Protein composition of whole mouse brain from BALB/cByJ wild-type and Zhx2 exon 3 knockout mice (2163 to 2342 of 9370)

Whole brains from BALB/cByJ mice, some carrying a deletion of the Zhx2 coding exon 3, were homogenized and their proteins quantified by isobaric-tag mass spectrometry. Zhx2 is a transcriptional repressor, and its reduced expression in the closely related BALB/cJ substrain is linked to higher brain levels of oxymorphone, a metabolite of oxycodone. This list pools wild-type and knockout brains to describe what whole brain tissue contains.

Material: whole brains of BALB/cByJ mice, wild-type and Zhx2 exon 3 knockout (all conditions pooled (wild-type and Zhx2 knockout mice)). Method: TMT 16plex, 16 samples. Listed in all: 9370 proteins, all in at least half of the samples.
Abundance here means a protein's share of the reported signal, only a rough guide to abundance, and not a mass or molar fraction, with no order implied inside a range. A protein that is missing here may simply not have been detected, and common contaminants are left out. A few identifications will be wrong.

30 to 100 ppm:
{"symbol": "Abca2", "protein_id": "P41234", "protein": "ATP-binding cassette sub-family A member 2"}
{"symbol": "Abcb7", "protein_id": "Q61102", "protein": "Iron-sulfur clusters transporter ABCB7, mitochondrial"}
{"symbol": "Abl2", "protein_id": "Q4JIM5", "protein": "Tyrosine-protein kinase ABL2"}
{"symbol": "Acadm", "protein_id": "P45952", "protein": "Medium-chain specific acyl-CoA dehydrogenase, mitochondrial"}
{"symbol": "Acyp2", "protein_id": "P56375", "protein": "Acylphosphatase-2"}
{"symbol": "Adprh", "protein_id": "P54923", "protein": "ADP-ribosylhydrolase ARH1"}
{"symbol": "Aifm3", "protein_id": "Q3TY86", "protein": "Apoptosis-inducing factor 3"}
{"symbol": "Akt1", "protein_id": "P31750", "protein": "RAC-alpha serine/threonine-protein kinase"}
{"symbol": "Amer2", "protein_id": "Q8CCJ4", "protein": "APC membrane recruitment protein 2"}
{"symbol": "Ankib1", "protein_id": "Q6ZPS6", "protein": "Ankyrin repeat and IBR domain-containing protein 1"}
{"symbol": "Ap3b1", "protein_id": "Q9Z1T1", "protein": "AP-3 complex subunit beta-1"}
{"symbol": "Arf6", "protein_id": "P62331", "protein": "ADP-ribosylation factor 6"}
{"symbol": "Arl6", "protein_id": "O88848", "protein": "ADP-ribosylation factor-like protein 6"}
{"symbol": "Armc10", "protein_id": "Q9D0L7", "protein": "Armadillo repeat-containing protein 10"}
{"symbol": "Arpc4", "protein_id": "P59999", "protein": "Actin-related protein 2/3 complex subunit 4"}
{"symbol": "Arpp21", "protein_id": "Q9DCB4", "protein": "cAMP-regulated phosphoprotein 21"}
{"symbol": "Arvcf", "protein_id": "P98203", "protein": "Splicing regulator ARVCF"}
{"symbol": "Atad1", "protein_id": "Q9D5T0", "protein": "Outer mitochondrial transmembrane helix translocase"}
{"symbol": "Atxn2", "protein_id": "O70305", "protein": "Ataxin-2"}
{"symbol": "Begain", "protein_id": "Q68EF6", "protein": "Brain-enriched guanylate kinase-associated protein"}
{"symbol": "Cacna1b", "protein_id": "O55017", "protein": "Voltage-dependent N-type calcium channel subunit alpha-1B"}
{"symbol": "Capn1", "protein_id": "O35350", "protein": "Calpain-1 catalytic subunit"}
{"symbol": "Capn5", "protein_id": "O08688", "protein": "Calpain-5"}
{"symbol": "Cc2d1a", "protein_id": "Q8K1A6", "protein": "Coiled-coil and C2 domain-containing protein 1A"}
{"symbol": "Cdh13", "protein_id": "Q9WTR5", "protein": "Cadherin-13"}
{"symbol": "Chmp4b", "protein_id": "Q9D8B3", "protein": "Charged multivesicular body protein 4b"}
{"symbol": "Cnpy2", "protein_id": "Q9QXT0", "protein": "Protein canopy homolog 2"}
{"symbol": "Cntnap4", "protein_id": "Q99P47", "protein": "Contactin-associated protein-like 4"}
{"symbol": "Copg2", "protein_id": "Q9QXK3", "protein": "Coatomer subunit gamma-2"}
{"symbol": "Cpm", "protein_id": "Q80V42", "protein": "Carboxypeptidase M"}
{"symbol": "Cpne4", "protein_id": "Q8BLR2", "protein": "Copine-4"}
{"symbol": "Cst3", "protein_id": "P21460", "protein": "Cystatin-C"}
{"symbol": "Cygb", "protein_id": "Q9CX80", "protein": "Cytoglobin"}
{"symbol": "Ddx42", "protein_id": "Q810A7", "protein": "ATP-dependent RNA helicase DDX42"}
{"symbol": "Dgkg", "protein_id": "Q91WG7", "protein": "Diacylglycerol kinase gamma"}
{"symbol": "Dmtn", "protein_id": "Q9WV69", "protein": "Dematin"}
{"symbol": "Dnajb4", "protein_id": "Q9D832", "protein": "DnaJ homolog subfamily B member 4"}
{"symbol": "Dnajc19", "protein_id": "Q9CQV7", "protein": "Mitochondrial import inner membrane translocase subunit TIM14"}
{"symbol": "Dnajc7", "protein_id": "Q9QYI3", "protein": "DnaJ homolog subfamily C member 7"}
{"symbol": "Dock1", "protein_id": "Q8BUR4", "protein": "Dedicator of cytokinesis protein 1"}
{"symbol": "Drg1", "protein_id": "P32233", "protein": "Developmentally-regulated GTP-binding protein 1"}
{"symbol": "Dynll1", "protein_id": "P63168", "protein": "Dynein light chain 1, cytoplasmic"}
{"symbol": "Elmod1", "protein_id": "Q3V1U8", "protein": "ELMO domain-containing protein 1"}
{"symbol": "Elp3", "protein_id": "Q9CZX0", "protein": "Elongator complex protein 3"}
{"symbol": "Ensa", "protein_id": "P60840", "protein": "Alpha-endosulfine"}
{"symbol": "Ephx2", "protein_id": "P34914", "protein": "Bifunctional epoxide hydrolase 2"}
{"symbol": "Fam136a", "protein_id": "Q9CR98", "protein": "Protein FAM136A"}
{"symbol": "Fbxl16", "protein_id": "A2RT62", "protein": "F-box/LRR-repeat protein 16"}
{"symbol": "Fkbp1a", "protein_id": "P26883", "protein": "Peptidyl-prolyl cis-trans isomerase FKBP1A"}
{"symbol": "Fkbp5", "protein_id": "Q64378", "protein": "Peptidyl-prolyl cis-trans isomerase FKBP5"}
{"symbol": "Fmn2", "protein_id": "Q9JL04", "protein": "Formin-2"}
{"symbol": "Fn3krp", "protein_id": "Q8K274", "protein": "Ketosamine-3-kinase"}
{"symbol": "Fsd1l", "protein_id": "Q8BYN5", "protein": "FSD1-like protein"}
{"symbol": "Gamt", "protein_id": "O35969", "protein": "Guanidinoacetate N-methyltransferase"}
{"symbol": "Gga1", "protein_id": "Q8R0H9", "protein": "ADP-ribosylation factor-binding protein GGA1"}
{"symbol": "Gna11", "protein_id": "P21278", "protein": "Guanine nucleotide-binding protein subunit alpha-11"}
{"symbol": "Gnal", "protein_id": "Q8CGK7", "protein": "Guanine nucleotide-binding protein G(olf) subunit alpha"}
{"symbol": "Gng12", "protein_id": "Q9DAS9", "protein": "Guanine nucleotide-binding protein G(I)/G(S)/G(O) subunit gamma-12"}
{"symbol": "Gnpda1", "protein_id": "O88958", "protein": "Glucosamine-6-phosphate deaminase 1"}
{"symbol": "Grid1", "protein_id": "Q61627", "protein": "Glutamate receptor ionotropic, delta-1"}
{"symbol": "Grm7", "protein_id": "Q68ED2", "protein": "Metabotropic glutamate receptor 7"}
{"symbol": "Gtf3c1", "protein_id": "Q8K284", "protein": "General transcription factor 3C polypeptide 1"}
{"symbol": "Guk1", "protein_id": "Q64520", "protein": "Guanylate kinase"}
{"symbol": "Hapln2", "protein_id": "Q9ESM3", "protein": "Hyaluronan and proteoglycan link protein 2"}
{"symbol": "Herc4", "protein_id": "Q6PAV2", "protein": "Probable E3 ubiquitin-protein ligase HERC4"}
{"symbol": "Hnrnpul1", "protein_id": "Q8VDM6", "protein": "Heterogeneous nuclear ribonucleoprotein U-like protein 1"}
{"symbol": "Hsd17b10", "protein_id": "O08756", "protein": "3-hydroxyacyl-CoA dehydrogenase type-2"}
{"symbol": "Igf2r", "protein_id": "Q07113", "protein": "Cation-independent mannose-6-phosphate receptor"}
{"symbol": "Jakmip1", "protein_id": "Q8BVL9", "protein": "Janus kinase and microtubule-interacting protein 1"}
{"symbol": "Jph3", "protein_id": "Q9ET77", "protein": "Junctophilin-3"}
{"symbol": "Kgd4", "protein_id": "Q9CQX8", "protein": "Alpha-ketoglutarate dehydrogenase component 4"}
{"symbol": "Kng1", "protein_id": "O08677", "protein": "Kininogen-1"}
{"symbol": "Lcp1", "protein_id": "Q61233", "protein": "Plastin-2"}
{"symbol": "Lin7a", "protein_id": "Q8JZS0", "protein": "Protein lin-7 homolog A"}
{"symbol": "Lsm4", "protein_id": "Q9QXA5", "protein": "U6 snRNA-associated Sm-like protein LSm4"}
{"symbol": "Manf", "protein_id": "Q9CXI5", "protein": "Mesencephalic astrocyte-derived neurotrophic factor"}
{"symbol": "Map7d1", "protein_id": "A2AJI0", "protein": "MAP7 domain-containing protein 1"}
{"symbol": "Micu1", "protein_id": "Q8VCX5", "protein": "Calcium uptake protein 1, mitochondrial"}
{"symbol": "Mipep", "protein_id": "A6H611", "protein": "Mitochondrial intermediate peptidase"}
{"symbol": "Mocs3", "protein_id": "A2BDX3", "protein": "Adenylyltransferase and sulfurtransferase MOCS3"}
{"symbol": "Mpdz", "protein_id": "Q8VBX6", "protein": "Multiple PDZ domain protein"}
{"symbol": "Mrps5", "protein_id": "Q99N87", "protein": "Small ribosomal subunit protein uS5m"}
{"symbol": "Mtap", "protein_id": "Q9CQ65", "protein": "S-methyl-5'-thioadenosine phosphorylase"}
{"symbol": "Mtmr2", "protein_id": "Q9Z2D1", "protein": "Phosphatidylinositol-3,5-bisphosphate 3-phosphatase MTMR2"}
{"symbol": "Mtmr7", "protein_id": "Q9Z2C9", "protein": "Phosphatidylinositol-3-phosphate phosphatase MTMR7"}
{"symbol": "Mtnd1", "protein_id": "P03888", "protein": "NADH-ubiquinone oxidoreductase chain 1"}
{"symbol": "Mtnd4", "protein_id": "P03911", "protein": "NADH-ubiquinone oxidoreductase chain 4"}
{"symbol": "Mtpn", "protein_id": "P62774", "protein": "Myotrophin"}
{"symbol": "Ncoa7", "protein_id": "Q6DFV7", "protein": "Nuclear receptor coactivator 7"}
{"symbol": "Ncor2", "protein_id": "Q9WU42", "protein": "Nuclear receptor corepressor 2"}
{"symbol": "Ndufb11", "protein_id": "O09111", "protein": "NADH dehydrogenase [ubiquinone] 1 beta subcomplex subunit 11, mitochondrial"}
{"symbol": "Ndufs4", "protein_id": "Q9CXZ1", "protein": "NADH dehydrogenase [ubiquinone] iron-sulfur protein 4, mitochondrial"}
{"symbol": "Nenf", "protein_id": "Q9CQ45", "protein": "Neudesin"}
{"symbol": "Nif3l1", "protein_id": "Q9EQ80", "protein": "NIF3-like protein 1"}
{"symbol": "Nipsnap3b", "protein_id": "Q9CQE1", "protein": "Protein NipSnap homolog 3B"}
{"symbol": "Nlgn3", "protein_id": "Q8BYM5", "protein": "Neuroligin-3"}
{"symbol": "Nudt3", "protein_id": "Q9JI46", "protein": "Diphosphoinositol polyphosphate phosphohydrolase 1"}
{"symbol": "Nup133", "protein_id": "Q8R0G9", "protein": "Nuclear pore complex protein Nup133"}
{"symbol": "Nup214", "protein_id": "Q80U93", "protein": "Nuclear pore complex protein Nup214"}
{"symbol": "Olfm1", "protein_id": "O88998", "protein": "Noelin"}
{"symbol": "Osbpl9", "protein_id": "A2A8Z1", "protein": "Oxysterol-binding protein-related protein 9"}
{"symbol": "Otud7b", "protein_id": "B2RUR8", "protein": "OTU domain-containing protein 7B"}
{"symbol": "Padi2", "protein_id": "Q08642", "protein": "Protein-arginine deiminase type-2"}
{"symbol": "Parp1", "protein_id": "P11103", "protein": "Poly [ADP-ribose] polymerase 1"}
{"symbol": "Pbrm1", "protein_id": "Q8BSQ9", "protein": "Protein polybromo-1"}
{"symbol": "Pdzd8", "protein_id": "B9EJ80", "protein": "PDZ domain-containing protein 8"}
{"symbol": "Pgap1", "protein_id": "Q3UUQ7", "protein": "GPI inositol-deacylase"}
{"symbol": "Phkb", "protein_id": "Q7TSH2", "protein": "Phosphorylase b kinase regulatory subunit beta"}
{"symbol": "Pi4k2a", "protein_id": "Q2TBE6", "protein": "Phosphatidylinositol 4-kinase type 2-alpha"}
{"symbol": "Pigs", "protein_id": "Q6PD26", "protein": "GPI-anchor transamidase component PIGS"}
{"symbol": "Pik3c3", "protein_id": "Q6PF93", "protein": "Phosphatidylinositol 3-kinase catalytic subunit type 3"}
{"symbol": "Plch2", "protein_id": "A2AP18", "protein": "1-phosphatidylinositol 4,5-bisphosphate phosphodiesterase eta-2"}
{"symbol": "Plcxd3", "protein_id": "Q8BLJ3", "protein": "PI-PLC X domain-containing protein 3"}
{"symbol": "Plxnc1", "protein_id": "Q9QZC2", "protein": "Plexin-C1"}
{"symbol": "Ppm1g", "protein_id": "Q61074", "protein": "Protein phosphatase 1G"}
{"symbol": "Ppox", "protein_id": "P51175", "protein": "Protoporphyrinogen oxidase"}
{"symbol": "Ppp6r2", "protein_id": "Q8R3Q2", "protein": "Serine/threonine-protein phosphatase 6 regulatory subunit 2"}
{"symbol": "Prrc2b", "protein_id": "Q7TPM1", "protein": "Protein PRRC2B"}
{"symbol": "Psd2", "protein_id": "Q6P1I6", "protein": "PH and SEC7 domain-containing protein 2"}
{"symbol": "Psmb1", "protein_id": "O09061", "protein": "Proteasome subunit beta type-1"}
{"symbol": "Psmb5", "protein_id": "O55234", "protein": "Proteasome subunit beta type-5"}
{"symbol": "Psmd5", "protein_id": "Q8BJY1", "protein": "26S proteasome non-ATPase regulatory subunit 5"}
{"symbol": "Psmd7", "protein_id": "P26516", "protein": "26S proteasome non-ATPase regulatory subunit 7"}
{"symbol": "Psmd9", "protein_id": "Q9CR00", "protein": "26S proteasome non-ATPase regulatory subunit 9"}
{"symbol": "Ptbp1", "protein_id": "P17225", "protein": "Polypyrimidine tract-binding protein 1"}
{"symbol": "Pten", "protein_id": "O08586", "protein": "Phosphatidylinositol 3,4,5-trisphosphate 3-phosphatase and dual-specificity protein phosphatase PTEN"}
{"symbol": "Ptgr3", "protein_id": "Q8BGC4", "protein": "Prostaglandin reductase-3"}
{"symbol": "Ptpmt1", "protein_id": "Q66GT5", "protein": "Phosphatidylglycerophosphatase and protein-tyrosine phosphatase 1"}
{"symbol": "Purb", "protein_id": "O35295", "protein": "Transcriptional regulator protein Pur-beta"}
{"symbol": "Q8C3W1", "protein_id": "Q8C3W1", "protein": "Uncharacterized protein C1orf198 homolog"}
{"symbol": "Rab21", "protein_id": "P35282", "protein": "Ras-related protein Rab-21"}
{"symbol": "Rala", "protein_id": "P63321", "protein": "Ras-related protein Ral-A"}
{"symbol": "Rap1a", "protein_id": "P62835", "protein": "Ras-related protein Rap-1A"}
{"symbol": "Rbm25", "protein_id": "B2RY56", "protein": "RNA-binding protein 25"}
{"symbol": "Rbm39", "protein_id": "Q8VH51", "protein": "RNA-binding protein 39"}
{"symbol": "Rbsn", "protein_id": "Q80Y56", "protein": "Rabenosyn-5"}
{"symbol": "Reps2", "protein_id": "Q80XA6", "protein": "RalBP1-associated Eps domain-containing protein 2"}
{"symbol": "Rgs8", "protein_id": "Q8BXT1", "protein": "Regulator of G-protein signaling 8"}
{"symbol": "Rhoa", "protein_id": "Q9QUI0", "protein": "Transforming protein RhoA"}
{"symbol": "Rnf214", "protein_id": "Q8BFU3", "protein": "RING finger protein 214"}
{"symbol": "Rpl21", "protein_id": "O09167", "protein": "Large ribosomal subunit protein eL21"}
{"symbol": "Rpl30", "protein_id": "P62889", "protein": "Large ribosomal subunit protein eL30"}
{"symbol": "Rps17", "protein_id": "P63276", "protein": "Small ribosomal subunit protein eS17"}
{"symbol": "Scn1a", "protein_id": "A2APX8", "protein": "Sodium channel protein type 1 subunit alpha"}
{"symbol": "Sestd1", "protein_id": "Q80UK0", "protein": "SEC14 domain and spectrin repeat-containing protein 1"}
{"symbol": "Setd7", "protein_id": "Q8VHL1", "protein": "Histone-lysine N-methyltransferase SETD7"}
{"symbol": "Sipa1l3", "protein_id": "G3X9J0", "protein": "Signal-induced proliferation-associated 1-like protein 3"}
{"symbol": "Sirpa", "protein_id": "P97797", "protein": "Tyrosine-protein phosphatase non-receptor type substrate 1"}
{"symbol": "Slc44a1", "protein_id": "Q6X893", "protein": "Choline transporter-like protein 1"}
{"symbol": "Slc4a8", "protein_id": "Q8JZR6", "protein": "Electroneutral sodium bicarbonate exchanger 1"}
{"symbol": "Sms", "protein_id": "P97355", "protein": "Spermine synthase"}
{"symbol": "Sncg", "protein_id": "Q9Z0F7", "protein": "Gamma-synuclein"}
{"symbol": "Snx3", "protein_id": "O70492", "protein": "Sorting nexin-3"}
{"symbol": "Snx4", "protein_id": "Q91YJ2", "protein": "Sorting nexin-4"}
{"symbol": "Sparcl1", "protein_id": "P70663", "protein": "SPARC-like protein 1"}
{"symbol": "Speg", "protein_id": "Q62407", "protein": "Striated muscle-specific serine/threonine-protein kinase"}
{"symbol": "Sphkap", "protein_id": "Q6NSW3", "protein": "A-kinase anchor protein SPHKAP"}
{"symbol": "Ssrp1", "protein_id": "Q08943", "protein": "FACT complex subunit SSRP1"}
{"symbol": "Stat1", "protein_id": "P42225", "protein": "Signal transducer and activator of transcription 1"}
{"symbol": "Stk38l", "protein_id": "Q7TSE6", "protein": "Serine/threonine-protein kinase 38-like"}
{"symbol": "Strn4", "protein_id": "P58404", "protein": "Striatin-4"}
{"symbol": "Stt3b", "protein_id": "Q3TDQ1", "protein": "Dolichyl-diphosphooligosaccharide--protein glycosyltransferase subunit STT3B"}
{"symbol": "Tars2", "protein_id": "Q3UQ84", "protein": "Threonine--tRNA ligase, mitochondrial"}
{"symbol": "Tbcb", "protein_id": "Q9D1E6", "protein": "Tubulin-folding cofactor B"}
{"symbol": "Tbcel", "protein_id": "Q8C5W3", "protein": "Tubulin-specific chaperone cofactor E-like protein"}
{"symbol": "Tcp11l1", "protein_id": "Q8BTG3", "protein": "T-complex protein 11-like protein 1"}
{"symbol": "Tecr", "protein_id": "Q9CY27", "protein": "Very-long-chain enoyl-CoA reductase"}
{"symbol": "Tmx3", "protein_id": "Q8BXZ1", "protein": "Protein disulfide-isomerase TMX3"}
{"symbol": "Tomm34", "protein_id": "Q9CYG7", "protein": "Mitochondrial import receptor subunit TOM34"}
{"symbol": "Trappc10", "protein_id": "Q3TLI0", "protein": "Trafficking protein particle complex subunit 10"}
{"symbol": "Tsc1", "protein_id": "Q9EP53", "protein": "Hamartin"}
{"symbol": "Ttc3", "protein_id": "O88196", "protein": "E3 ubiquitin-protein ligase TTC3"}
{"symbol": "Upf2", "protein_id": "A2AT37", "protein": "Regulator of nonsense transcripts 2"}
{"symbol": "Uprt", "protein_id": "B1AVZ0", "protein": "Uracil phosphoribosyltransferase homolog"}
{"symbol": "Vps39", "protein_id": "Q8R5L3", "protein": "Vam6/Vps39-like protein"}
{"symbol": "Washc4", "protein_id": "Q3UMB9", "protein": "WASH complex subunit 4"}
{"symbol": "Wdr82", "protein_id": "Q8BFQ4", "protein": "WD repeat-containing protein 82"}
{"symbol": "Wrnip1", "protein_id": "Q91XU0", "protein": "ATPase WRNIP1"}
{"symbol": "Zer1", "protein_id": "Q80ZJ6", "protein": "Protein zer-1 homolog"}
{"symbol": "Zranb2", "protein_id": "Q9R020", "protein": "Zinc finger Ran-binding domain-containing protein 2"}